# APZ42_011588 (Presequence protease, mitochondrial), Daphnia magna

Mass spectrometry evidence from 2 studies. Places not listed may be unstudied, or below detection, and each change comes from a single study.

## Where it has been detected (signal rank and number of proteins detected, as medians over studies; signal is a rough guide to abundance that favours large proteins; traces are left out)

whole organism; #890 of 2300 (1 study)
gut; #2100 of 5000 (1 study)
whole body; #2100 of 4400 (1 study)